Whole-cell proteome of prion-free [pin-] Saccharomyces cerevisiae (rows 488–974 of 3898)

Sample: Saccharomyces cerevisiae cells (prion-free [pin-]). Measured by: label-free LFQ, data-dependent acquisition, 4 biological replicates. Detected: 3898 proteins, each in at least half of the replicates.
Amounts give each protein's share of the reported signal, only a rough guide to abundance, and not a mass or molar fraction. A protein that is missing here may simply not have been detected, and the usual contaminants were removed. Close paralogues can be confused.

SIS1: 0.043%; SXM1: 0.042%; SSD1: 0.042%; SOD2: 0.042%; ASP1: 0.042%; LSC2: 0.042%; IKI3: 0.042%; NUP188: 0.042%; AAP1: 0.042%; UBC4: 0.042%; ARP3: 0.042%; ALO1: 0.042%; VTC2: 0.041%.
ERG2: 0.041%; RPL33A: 0.041%; URA4: 0.041%; TUP1: 0.041%; FAA4: 0.041%; RPN8: 0.041%; SPT6: 0.041%; GRE2: 0.04%; RPT2: 0.04%; AIP1: 0.04%; HIS7: 0.04%; NAP1: 0.04%; ARI1: 0.04%.
RVB2: 0.04%; NHP2: 0.04%; YCP4: 0.04%; SSS1: 0.039%; GAS1: 0.039%; RPN6: 0.039%; SFA1: 0.039%; YMR315W: 0.039%; GIS2: 0.039%; YLR179C: 0.039%; DBP3: 0.039%; PSE1: 0.038%; FUR1: 0.038%.
RPN5: 0.038%; RVS167: 0.038%; HCR1: 0.038%; ADE17: 0.038%; DSK2: 0.038%; CDC3: 0.038%; PHO11: 0.038%; STE24: 0.038%; HTZ1: 0.037%; UTP20: 0.037%; SEC4: 0.037%; SEC63: 0.037%; PIM1: 0.037%.
RPT3: 0.037%; ARG5,6: 0.037%; VMA10: 0.037%; WBP1: 0.037%; TPS1: 0.037%; PRE10: 0.037%; NOG1: 0.037%; PRS1: 0.037%; RPN3: 0.037%; PDR16: 0.036%; HXT3: 0.036%; APT1: 0.036%; BMH2: 0.036%.
ZPR1: 0.036%; PUB1: 0.036%; RIB3: 0.036%; YCF1: 0.035%; HHT1: 0.035%; MRT4: 0.035%; TPA1: 0.035%; TSR1: 0.035%; RPT5: 0.035%; HMF1: 0.035%; CCS1: 0.035%; UBP6: 0.035%; FRE1: 0.035%.
YGR054W: 0.034%; MRP8: 0.034%; GCV3: 0.034%; MTC1: 0.034%; HRI1: 0.034%; IMD2: 0.034%; ARG3: 0.034%; NUP2: 0.034%; NPT1: 0.034%; HNT1: 0.034%; RPN9: 0.034%; PHB1: 0.033%; ERB1: 0.033%.
SER33: 0.033%; SLA1: 0.033%; PRE5: 0.033%; QRI1: 0.033%; ADE1: 0.033%; TCB2: 0.033%; GRE3: 0.033%; CIC1: 0.033%; CPA1: 0.032%; GPP2: 0.032%; RPO41: 0.032%; PRE9: 0.032%; YKT6: 0.032%.
CPS1: 0.032%; MAK21: 0.032%; FSF1: 0.032%; CDC39: 0.032%; NOP7: 0.032%; MBF1: 0.032%; YPT1: 0.032%; SLA2: 0.031%; NAT1: 0.031%; AHA1: 0.031%; NMA111: 0.031%; YNR021W: 0.031%; ARG4: 0.031%.
IDI1: 0.031%; PRE6: 0.031%; GSF2: 0.031%; RPL24B: 0.031%; DBP5: 0.03%; KRE33: 0.03%; HAS1: 0.03%; ABF2: 0.03%; GGC1: 0.03%; PMT2: 0.03%; MET5: 0.03%; SPT5: 0.03%; CPR3: 0.03%.
RHO1: 0.03%; VAC8: 0.029%; RPL22A: 0.029%; HSP12: 0.029%; STO1: 0.029%; YNK1: 0.029%; ADE4: 0.029%; BBC1: 0.029%; PMR1: 0.029%; AIM9: 0.029%; YHM2: 0.029%; GBP2: 0.029%; BLM10: 0.029%.
MAP1: 0.029%; CWP1: 0.029%; MTR4: 0.029%; MCR1: 0.028%; RPP1A: 0.028%; PWP1: 0.028%; PEX25: 0.028%; HOM3: 0.028%; LAP3: 0.028%; BCY1: 0.028%; DPL1: 0.028%; YAR1: 0.028%; POL5: 0.028%.
UTP22: 0.028%; YTM1: 0.028%; RSP5: 0.028%; SCW4: 0.028%; HEM2: 0.028%; SVF1: 0.027%; HSP26: 0.027%; GDA1: 0.027%; GGA2: 0.027%; ATP3: 0.027%; GLO3: 0.027%; URA6: 0.027%; PUF6: 0.027%.
ECM29: 0.027%; POB3: 0.027%; RAD23: 0.027%; YLR413W: 0.027%; ARG7: 0.027%; PHO13: 0.027%; RPN11: 0.027%; GDH2: 0.027%; PTC2: 0.027%; NMD3: 0.027%; SFM1: 0.027%; TIF6: 0.027%; SBA1: 0.026%.
SMT3: 0.026%; RVS161: 0.026%; RPA49: 0.026%; ATP14: 0.026%; PRC1: 0.026%; HCA4: 0.026%; BCP1: 0.026%; CDC10: 0.026%; MGE1: 0.026%; MSC7: 0.026%; CKA2: 0.026%; GCD6: 0.026%; ARC35: 0.026%.
SPC110: 0.026%; CLC1: 0.026%; YPT31: 0.026%; PRE7: 0.026%; TRM3: 0.026%; SRP54: 0.026%; PRE3: 0.026%; YER156C: 0.025%; GCS1: 0.025%; LYS21: 0.025%; NIF3: 0.025%; SEC16: 0.025%; GAS3: 0.025%.
COX4: 0.025%; GCV2: 0.025%; YNL208W: 0.025%; ERG12: 0.025%; AAH1: 0.025%; FPR4: 0.025%; PFD1: 0.025%; VIP1: 0.025%; TOM1: 0.025%; URB1: 0.025%; YBT1: 0.025%; NCR1: 0.025%; PRD1: 0.025%.
TPS2: 0.025%; CSE1: 0.024%; CRH1: 0.024%; YOL098C: 0.024%; PCM1: 0.024%; LCB2: 0.024%; ATP5: 0.024%; IST2: 0.024%; NOC2: 0.024%; TCB1: 0.024%; CPR5: 0.024%; RPB5: 0.024%; MCK1: 0.024%.
HMG1: 0.024%; EMW1: 0.024%; GAR1: 0.024%; SOL3: 0.023%; ELP2: 0.023%; PRE8: 0.023%; SSO2: 0.023%; RPT4: 0.023%; MDY2: 0.023%; DCS1: 0.023%; APE1: 0.023%; NUP159: 0.023%; ERP1: 0.023%.
TMA108: 0.023%; CRP1: 0.023%; HEF3: 0.023%; ERV25: 0.023%; CDC12: 0.023%; SSE2: 0.023%; SRP68: 0.023%; ERG5: 0.023%; PPT1: 0.023%; TRM82: 0.023%; RPS30B/RPS30A: 0.023%; RPN7: 0.022%; MLP1: 0.022%.
RKI1: 0.022%; DPH5: 0.022%; GAS5: 0.022%; GRX1: 0.022%; YBL036C: 0.022%; EMG1: 0.022%; LSG1: 0.022%; PET10: 0.022%; SEC28: 0.022%; PAN5: 0.022%; NOP12: 0.022%; TRX1: 0.022%; SEC61: 0.022%.
BEM2: 0.022%; LEU9: 0.022%; SHP1: 0.022%; IFA38: 0.022%; SEY1: 0.022%; ERG8: 0.021%; KAP104: 0.021%; MAP2: 0.021%; PAN1: 0.021%; YPR148C: 0.021%; ARC40: 0.021%; YOP1: 0.021%; USO1: 0.021%.
HGH1: 0.021%; RPA34: 0.021%; MOT2: 0.021%; ISW1: 0.021%; TMA20: 0.021%; TIF35: 0.021%; HHO1: 0.021%; TMA7: 0.021%; HOG1: 0.021%; HCH1: 0.021%; KRE2: 0.021%; BRX1: 0.021%; ATP16: 0.021%.
RFA1: 0.021%; RRS1: 0.021%; PGM1: 0.021%; EMP24: 0.021%; LAP2: 0.021%; SEC18: 0.021%; MRI1: 0.021%; SRM1: 0.021%; PRX1: 0.021%; ERG1: 0.021%; UTP4: 0.021%; ARG8: 0.021%; SRP72: 0.02%.
YDL086W: 0.02%; LHS1: 0.02%; RPN12: 0.02%; DOT5: 0.02%; YKR018C: 0.02%; TRM1: 0.02%; NFS1: 0.02%; CHA1: 0.02%; MRD1: 0.02%; SLY1: 0.02%; EBP2: 0.02%; NOG2: 0.02%; TIM10: 0.02%.
MYO5: 0.02%; ERG4: 0.02%; TIM50: 0.02%; VMA7: 0.02%; BDH1: 0.02%; TIM44: 0.02%; YMR027W: 0.02%; RTG2: 0.02%; RDL1: 0.02%; HPT1: 0.02%; NHP6A: 0.02%; TOP2: 0.02%; EHT1: 0.02%.
CUB1: 0.02%; ERG3: 0.02%; HEK2: 0.02%; NOP4: 0.02%; DBP9: 0.02%; RSC8: 0.02%; LCB1: 0.019%; UTP13: 0.019%; ALT1: 0.019%; ELO3: 0.019%; KTR1: 0.019%; TY2B-GR2/TY2B-F: 0.019%; SER2: 0.019%.
CAJ1: 0.019%; RPB8: 0.019%; ZEO1: 0.019%; ENP1: 0.019%; ARC15: 0.019%; FET3: 0.019%; YCK2: 0.019%; EMP47: 0.019%; RPO31: 0.019%; NUP192: 0.019%; NUP133: 0.019%; TOS1: 0.019%; PRO1: 0.019%.
RDI1: 0.019%; STE23: 0.019%; RET2: 0.019%; FES1: 0.019%; RBG2: 0.019%; YKL033W-A: 0.019%; YRB1: 0.019%; VPS21: 0.019%; HIS5: 0.019%; DRS1: 0.019%; MNN2: 0.019%; PDX3: 0.019%; RSN1: 0.019%.
MET22: 0.018%; PRE4: 0.018%; UBC1: 0.018%; TRA1: 0.018%; GRX2: 0.018%; FPR2: 0.018%; POM152: 0.018%; LHP1: 0.018%; DIS3: 0.018%; YGL039W: 0.018%; RPC19: 0.018%; PMT1: 0.018%; YGR130C: 0.018%.
CNS1: 0.018%; NAN1: 0.018%; YOL057W: 0.018%; PGA3: 0.018%; YML131W: 0.018%; DBP10: 0.018%; KRI1: 0.018%; UTP8: 0.018%; BMS1: 0.018%; ATP17: 0.018%; MNN5: 0.018%; YGP1: 0.018%; AYR1: 0.018%.
TPS3: 0.018%; YET3: 0.018%; DRE2: 0.018%; ERO1: 0.018%; HMO1: 0.018%; PWP2: 0.018%; MYO3: 0.018%; QNS1: 0.018%; CTR9: 0.018%; ERG26: 0.018%; PUP1: 0.018%; PRE2: 0.018%; PDX1: 0.018%.
RPN10: 0.017%; HSP78: 0.017%; PUP3: 0.017%; HEM1: 0.017%; MSS116: 0.017%; TMA22: 0.017%; RPE1: 0.017%; PGM2: 0.017%; RQC2: 0.017%; RAS2: 0.017%; SHS1: 0.017%; VTC1: 0.017%; ETT1: 0.017%.
ENA2/ENA5: 0.017%; SPA2: 0.017%; PRE1: 0.017%; ESS1: 0.017%; GCV1: 0.017%; HSP31: 0.017%; PHO81: 0.017%; OXP1: 0.017%; OST1: 0.017%; MET10: 0.017%; DIP2: 0.017%; SFH5: 0.017%; RNQ1: 0.017%.
ABP140: 0.017%; GEA2: 0.017%; CAF20: 0.017%; UFD2: 0.017%; YPT7: 0.017%; RPB3: 0.017%; HMT1: 0.017%; SFB3: 0.017%; THO1: 0.017%; ARO7: 0.016%; MCA1: 0.016%; CWH41: 0.016%; TPM2: 0.016%.
YSA1: 0.016%; TIM23: 0.016%; FMP52: 0.016%; SDS23: 0.016%; NOP13: 0.016%; PHO86: 0.016%; UBP3: 0.016%; RET3: 0.016%; NOP9: 0.016%; DNM1: 0.016%; ECM16: 0.016%; PEP1: 0.016%; CDC53: 0.016%.
UBP2: 0.016%; RIX1: 0.016%; PMT4: 0.016%; BFR2: 0.016%; SWP1: 0.016%; ESF1: 0.016%; RLP7: 0.016%; DOP1: 0.016%; ENT3: 0.016%; RIM1: 0.016%; SPB1: 0.016%; EMI2: 0.016%; MIC60: 0.016%.
GSH2: 0.016%; CYM1: 0.016%; SNF4: 0.016%; RIX7: 0.016%; SHE10: 0.015%; YKE2: 0.015%.